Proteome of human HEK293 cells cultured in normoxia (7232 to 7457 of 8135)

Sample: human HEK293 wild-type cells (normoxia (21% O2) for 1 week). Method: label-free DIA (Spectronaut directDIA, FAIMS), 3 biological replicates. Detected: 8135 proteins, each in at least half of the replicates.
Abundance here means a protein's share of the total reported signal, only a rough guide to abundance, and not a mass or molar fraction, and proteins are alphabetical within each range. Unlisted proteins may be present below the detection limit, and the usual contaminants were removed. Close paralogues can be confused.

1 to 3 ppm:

| gene name | accession | protein name |
| --- | --- | --- |
| ABHD3 | Q8WU67 | Phospholipase ABHD3 |
| ACE | P12821 | Angiotensin-converting enzyme |
| ACP6 | Q9NPH0 | Lysophosphatidic acid phosphatase type 6 |
| ADGRG2 | Q8IZP9 | Adhesion G-protein coupled receptor G2 |
| ADGRL3 | Q9HAR2 | Adhesion G protein-coupled receptor L3 |
| AEBP2 | Q6ZN18 | Zinc finger protein AEBP2 |
| ALS2 | Q96Q42 | Alsin |
| ANGEL1 | Q9UNK9 | Protein angel homolog 1 |
| ANKRD44 | Q8N8A2 | Serine/threonine-protein phosphatase 6 regulatory ankyrin repeat subunit B |
| APBB2 | Q92870 | Amyloid beta precursor protein binding family B member 2 |
| ARFRP1 | Q13795 | ADP-ribosylation factor-related protein 1 |
| ARHGAP19 | Q14CB8 | Rho GTPase-activating protein 19 |
| ARHGAP26 | Q9UNA1 | Rho GTPase-activating protein 26 |
| ARHGAP32 | A7KAX9 | Rho GTPase-activating protein 32 |
| ARMCX2 | Q7L311 | Armadillo repeat-containing X-linked protein 2 |
| ASNSD1 | Q9NWL6 | Asparagine synthetase domain-containing protein 1 |
| ASPHD2 | Q6ICH7 | Aspartate beta-hydroxylase domain-containing protein 2 |
| ATRIP | Q8WXE1 | ATR-interacting protein |
| B9D2 | Q9BPU9 | B9 domain-containing protein 2 |
| BCLAF3 | A2AJT9 | BCLAF1 and THRAP3 family member 3 |
| BDP1 | A6H8Y1 | Transcription factor TFIIIB component B'' homolog |
| BIN3 | Q9NQY0 | Bridging integrator 3 |
| BIRC2 | Q13490 | Baculoviral IAP repeat-containing protein 2 |
| BRMS1 | Q9HCU9 | Breast cancer metastasis-suppressor 1 |
| BTN3A2 | P78410 | Butyrophilin subfamily 3 member A2 |
| C12orf57 | Q99622 | Protein C10 |
| C1QL1 | O75973 | C1q-related factor |
| CALHM5 | Q8N5C1 | Calcium homeostasis modulator protein 5 |
| CASP2 | P42575 | Caspase-2 |
| CASP8AP2 | Q9UKL3 | CASP8-associated protein 2 |
| CCDC14 | Q49A88 | Coiled-coil domain-containing protein 14 |
| CCDC18 | Q5T9S5 | Coiled-coil domain-containing protein 18 |
| CCDC71 | Q8IV32 | Coiled-coil domain-containing protein 71 |
| CD302 | Q8IX05 | CD302 antigen |
| CDC42BPG | Q6DT37 | Serine/threonine-protein kinase MRCK gamma |
| CDC7 | O00311 | Cell division cycle 7-related protein kinase |
| CDH3 | P22223 | Cadherin-3 |
| CDK8 | P49336 | Cyclin-dependent kinase 8 |
| CENPVL1/CENPVL3/CENPVL2 | A0A0U1RR11 | Centromere protein V-like protein 1 |
| CEP128 | Q6ZU80 | Centrosomal protein of 128 kDa |
| CEP250 | Q9BV73 | Centrosome-associated protein CEP250 |
| CEP83 | Q9Y592 | Centrosomal protein of 83 kDa |
| CEP85L | Q5SZL2 | Centrosomal protein of 85 kDa-like |
| CERS5 | Q8N5B7 | Ceramide synthase 5 |
| CFAP410 | O43822 | Cilia- and flagella-associated protein 410 |
| CHKA | P35790 | Choline kinase alpha |
| CLCN6 | P51797 | H(+)/Cl(-) exchange transporter 6 |
| CLEC16A | Q2KHT3 | Protein CLEC16A |
| CLK4 | Q9HAZ1 | Dual specificity protein kinase CLK4 |
| CLN6 | Q9NWW5 | Ceroid-lipofuscinosis neuronal protein 6 |
| CLOCK | O15516 | Circadian locomoter output cycles protein kaput |
| CMC4 | P56277 | Cx9C motif-containing protein 4 |
| CNTNAP1 | P78357 | Contactin-associated protein 1 |
| COQ10B | Q9H8M1 | Coenzyme Q-binding protein COQ10 homolog B, mitochondrial |
| CPEB2 | Q7Z5Q1 | Cytoplasmic polyadenylation element-binding protein 2 |
| CPEB4 | Q17RY0 | Cytoplasmic polyadenylation element-binding protein 4 |
| CPTP | Q5TA50 | Ceramide-1-phosphate transfer protein |
| CRTC3 | Q6UUV7 | CREB-regulated transcription coactivator 3 |
| DCAF10 | Q5QP82 | DDB1- and CUL4-associated factor 10 |
| DCAF16 | Q9NXF7 | DDB1- and CUL4-associated factor 16 |
| DENND5B | Q6ZUT9 | DENN domain-containing protein 5B |
| DGCR6 | Q14129 | Protein DGCR6 |
| DGKA | P23743 | Diacylglycerol kinase alpha |
| DHX32 | Q7L7V1 | Putative pre-mRNA-splicing factor ATP-dependent RNA helicase DHX32 |
| DIRAS1 | O95057 | GTP-binding protein Di-Ras1 |
| DIS3L | Q8TF46 | DIS3-like exonuclease 1 |
| DMXL2 | Q8TDJ6 | DmX-like protein 2 |
| DYRK1B | Q9Y463 | Dual specificity tyrosine-phosphorylation-regulated kinase 1B |
| EEF1AKMT4 | P0DPD7 | EEF1A lysine methyltransferase 4 |
| EME1 | Q96AY2 | Structure-specific endonuclease subunit EME1 |
| ENTPD4 | Q9Y227 | Ectonucleoside triphosphate diphosphohydrolase 4 |
| EOLA1/EOLA2 | Q8TE69 | Protein EOLA1 |
| EPHA3 | P29320 | Ephrin type-A receptor 3 |
| ETV6 | P41212 | Transcription factor ETV6 |
| EZH1 | Q92800 | Histone-lysine N-methyltransferase EZH1 |
| FAM114A1 | Q8IWE2 | Protein NOXP20 |
| FBLN1 | P23142 | Fibulin-1 |
| FER | P16591 | Tyrosine-protein kinase Fer |
| FHIT | P49789 | Bis(5'-adenosyl)-triphosphatase |
| FICD | Q9BVA6 | Protein adenylyltransferase FICD |
| FIG4 | Q92562 | Polyphosphoinositide phosphatase |
| FIZ1 | Q96SL8 | Flt3-interacting zinc finger protein 1 |
| FOXC2 | Q99958 | Forkhead box protein C2 |
| FOXO3B | A0A2Z4LIS9 | Forkhead box protein O3B |
| FPGS | Q05932 | Folylpolyglutamate synthase, mitochondrial |
| FRMPD4 | Q14CM0 | FERM and PDZ domain-containing protein 4 |
| GABARAP | O95166 | Gamma-aminobutyric acid receptor-associated protein |
| GALNT6 | Q8NCL4 | Polypeptide N-acetylgalactosaminyltransferase 6 |
| GCHFR | P30047 | GTP cyclohydrolase 1 feedback regulatory protein |
| GFRA1 | P56159 | GDNF family receptor alpha-1 |
| GK5 | Q6ZS86 | Glycerol kinase 5 |
| GPCPD1 | Q9NPB8 | Glycerophosphocholine phosphodiesterase GPCPD1 |
| HACD2 | Q6Y1H2 | Very-long-chain (3R)-3-hydroxyacyl-CoA dehydratase 2 |
| HDAC4 | P56524 | Histone deacetylase 4 |
| HIVEP1 | P15822 | Zinc finger protein 40 |
| HOMEZ | Q8IX15 | Homeobox and leucine zipper protein Homez |
| ICA1 | Q05084 | Islet cell autoantigen 1 |
| IFI35 | P80217 | Interferon-induced 35 kDa protein |
| IFNAR1 | P17181 | Interferon alpha/beta receptor 1 |
| ING1 | Q9UK53 | Inhibitor of growth protein 1 |
| IQSEC2 | Q5JU85 | IQ motif and SEC7 domain-containing protein 2 |
| IRF5 | Q13568 | Interferon regulatory factor 5 |
| ITFG2 | Q969R8 | KICSTOR complex protein ITFG2 |
| ITPKB | P27987 | Inositol-trisphosphate 3-kinase B |
| ITPRIPL2 | Q3MIP1 | Inositol 1,4,5-trisphosphate receptor-interacting protein-like 2 |
| JAM2 | P57087 | Junctional adhesion molecule B |
| KCNAB2 | Q13303 | Voltage-gated potassium channel subunit beta-2 |
| KDM3A | Q9Y4C1 | Lysine-specific demethylase 3A |
| KDM4D | Q6B0I6 | Lysine-specific demethylase 4D |
| KIF18A | Q8NI77 | Kinesin-like protein KIF18A |
| KLHDC2 | Q9Y2U9 | Kelch domain-containing protein 2 |
| KLHL12 | Q53G59 | Kelch-like protein 12 |
| KMT5C | Q86Y97 | Histone-lysine N-methyltransferase KMT5C |
| LARP1B | Q659C4 | La-related protein 1B |
| LARP6 | Q9BRS8 | La-related protein 6 |
| LCMT2 | O60294 | tRNA wybutosine-synthesizing protein 4 |
| LLPH | Q9BRT6 | Protein LLP homolog |
| LRP2 | P98164 | Low-density lipoprotein receptor-related protein 2 |
| LRR1 | Q96L50 | Leucine-rich repeat protein 1 |
| LRRC75A | Q8NAA5 | Leucine-rich repeat-containing protein 75A |
| LSM11 | P83369 | U7 snRNA-associated Sm-like protein LSm11 |
| LTBP1 | Q14766 | Latent-transforming growth factor beta-binding protein 1 |
| MAP4K3 | Q8IVH8 | Mitogen-activated protein kinase kinase kinase kinase 3 |
| MAPKAPK3 | Q16644 | MAP kinase-activated protein kinase 3 |
| MARCHF7 | Q9H992 | E3 ubiquitin-protein ligase MARCHF7 |
| MBD4 | O95243 | Methyl-CpG-binding domain protein 4 |
| MCC | P23508 | Colorectal mutant cancer protein |
| MCOLN1 | Q9GZU1 | Mucolipin-1 |
| MECOM | Q03112 | Histone-lysine N-methyltransferase MECOM |
| MED26 | O95402 | Mediator of RNA polymerase II transcription subunit 26 |
| MED7 | O43513 | Mediator of RNA polymerase II transcription subunit 7 |
| METTL21A | Q8WXB1 | Protein N-lysine methyltransferase METTL21A |
| MKLN1 | Q9UL63 | Muskelin |
| MMP14 | P50281 | Matrix metalloproteinase-14 |
| MPPE1 | Q53F39 | Metallophosphoesterase 1 |
| MSRA | Q9UJ68 | Mitochondrial peptide methionine sulfoxide reductase |
| MTMR10 | Q9NXD2 | Myotubularin-related protein 10 |
| MXI1 | P50539 | Max-interacting protein 1 |
| NAALAD2 | Q9Y3Q0 | N-acetylated-alpha-linked acidic dipeptidase 2 |
| NBEA | Q8NFP9 | Neurobeachin |
| NEK3 | P51956 | Serine/threonine-protein kinase Nek3 |
| NEK4 | P51957 | Serine/threonine-protein kinase Nek4 |
| NETO2 | Q8NC67 | Neuropilin and tolloid-like protein 2 |
| NRBF2 | Q96F24 | Nuclear receptor-binding factor 2 |
| NRGN | Q92686 | Neurogranin |
| OBI1 | Q5W0B1 | ORC ubiquitin ligase 1 |
| PABIR1 | Q96E09 | PPP2R1A-PPP2R2A-interacting phosphatase regulator 1 |
| PACS2 | Q86VP3 | Phosphofurin acidic cluster sorting protein 2 |
| PARP4 | Q9UKK3 | Protein mono-ADP-ribosyltransferase PARP4 |
| PIK3CB | P42338 | Phosphatidylinositol 4,5-bisphosphate 3-kinase catalytic subunit beta isoform |
| PIK3R3 | Q92569 | Phosphatidylinositol 3-kinase regulatory subunit gamma |
| PLEKHG2 | Q9H7P9 | Pleckstrin homology domain-containing family G member 2 |
| POGK | Q9P215 | Pogo transposable element with KRAB domain |
| POLR2M | P0CAP2 | DNA-directed RNA polymerase II subunit GRINL1A |
| POLR3H | Q9Y535 | DNA-directed RNA polymerase III subunit RPC8 |
| PPP1R12B | O60237 | Protein phosphatase 1 regulatory subunit 12B |
| PPP1R13B | Q96KQ4 | Apoptosis-stimulating of p53 protein 1 |
| PPP2R3C | Q969Q6 | Serine/threonine-protein phosphatase 2A regulatory subunit B'' subunit gamma |
| PTPRE | P23469 | Receptor-type tyrosine-protein phosphatase epsilon |
| PUS3 | Q9BZE2 | tRNA pseudouridine(38/39) synthase |
| PXMP4 | Q9Y6I8 | Peroxisomal membrane protein 4 |
| QSER1 | Q2KHR3 | Glutamine and serine-rich protein 1 |
| RAB28 | P51157 | Ras-related protein Rab-28 |
| RAB3A | P20336 | Ras-related protein Rab-3A |
| RBP1 | P09455 | Retinol-binding protein 1 |
| RC3H2 | Q9HBD1 | Roquin-2 |
| RGP1 | Q92546 | RAB6A-GEF complex partner protein 2 |
| RHBDF1 | Q96CC6 | Inactive rhomboid protein 1 |
| RIGI | O95786 | Antiviral innate immune response receptor RIG-I |
| RIPK4 | P57078 | Receptor-interacting serine/threonine-protein kinase 4 |
| RNFT1 | Q5M7Z0 | E3 ubiquitin-protein ligase RNFT1 |
| RPAP2 | Q8IXW5 | Putative RNA polymerase II subunit B1 CTD phosphatase RPAP2 |
| RTN4R | Q9BZR6 | Reticulon-4 receptor |
| RWDD2A | Q9UIY3 | RWD domain-containing protein 2A |
| SDK2 | Q58EX2 | Protein sidekick-2 |
| SECISBP2 | Q96T21 | Selenocysteine insertion sequence-binding protein 2 |
| SESN3 | P58005 | Sestrin-3 |
| SETD5 | Q9C0A6 | Histone-lysine N-methyltransferase SETD5 |
| SFMBT2 | Q5VUG0 | Scm-like with four MBT domains protein 2 |
| SHQ1 | Q6PI26 | Protein SHQ1 homolog |
| SLC11A2 | P49281 | Natural resistance-associated macrophage protein 2 |
| SLC12A6 | Q9UHW9 | Solute carrier family 12 member 6 |
| SLC29A3 | Q9BZD2 | Equilibrative nucleoside transporter 3 |
| SLC67A1 | Q96BI1 | Solute carrier family 67 member A1 |
| SLF2 | Q8IX21 | SMC5-SMC6 complex localization factor protein 2 |
| SMUG1 | Q53HV7 | Single-strand selective monofunctional uracil DNA glycosylase |
| SMYD4 | Q8IYR2 | Protein-lysine N-methyltransferase SMYD4 |
| SNAP25 | P60880 | Synaptosomal-associated protein 25 |
| SNX16 | P57768 | Sorting nexin-16 |
| SPATA2L | Q8IUW3 | Spermatogenesis-associated protein 2-like protein |
| SS18L1 | O75177 | Calcium-responsive transactivator |
| ST3GAL6 | Q9Y274 | Type 2 lactosamine alpha-2,3-sialyltransferase |
| STN1 | Q9H668 | CST complex subunit STN1 |
| SUCO | Q9UBS9 | SUN domain-containing ossification factor |
| TANGO6 | Q9C0B7 | Transport and Golgi organization protein 6 homolog |
| TCTN2 | Q96GX1 | Tectonic-2 |
| TECPR1 | Q7Z6L1 | Tectonin beta-propeller repeat-containing protein 1 |
| TEDC1 | Q86SX3 | Tubulin epsilon and delta complex protein 1 |
| TERF1 | P54274 | Telomeric repeat-binding factor 1 |
| TFAP2C | Q92754 | Transcription factor AP-2 gamma |
| TGS1 | Q96RS0 | Trimethylguanosine synthase |
| TMEM147 | Q9BVK8 | BOS complex subunit TMEM147 |
| TMEM161A | Q9NX61 | Transmembrane protein 161A |
| TMEM222 | Q9H0R3 | Transmembrane protein 222 |
| TNC | P24821 | Tenascin |
| TRIM21 | P19474 | E3 ubiquitin-protein ligase TRIM21 |
| TTC12 | Q9H892 | Tetratricopeptide repeat protein 12 |
| UBP1 | Q9NZI7 | Upstream-binding protein 1 |
| VPS13B | Q7Z7G8 | Intermembrane lipid transfer protein VPS13B |
| WASF3 | Q9UPY6 | Actin-binding protein WASF3 |
| WWC3 | Q9ULE0 | Protein WWC3 |
| XPA | P23025 | DNA repair protein complementing XP-A cells |
| ZBTB4 | Q9P1Z0 | Zinc finger and BTB domain-containing protein 4 |
| ZBTB44 | Q8NCP5 | Zinc finger and BTB domain-containing protein 44 |
| ZCCHC9 | Q8N567 | Zinc finger CCHC domain-containing protein 9 |
| ZDHHC2 | Q9UIJ5 | Palmitoyltransferase ZDHHC2 |
| ZFHX3 | Q15911 | Zinc finger homeobox protein 3 |
| ZFYVE26 | Q68DK2 | Zinc finger FYVE domain-containing protein 26 |
| ZHX2 | Q9Y6X8 | Zinc fingers and homeoboxes protein 2 |
| ZNF185 | O15231 | Zinc finger protein 185 |
| ZNF234 | Q14588 | Zinc finger protein 234 |
| ZNF280B | Q86YH2 | Zinc finger protein 280B |
| ZNF317 | Q96PQ6 | Zinc finger protein 317 |
| ZNF566 | Q969W8 | Zinc finger protein 566 |
| ZNF691 | Q5VV52 | Zinc finger protein 691 |
| ZNF709 | Q8N972 | Zinc finger protein 709 |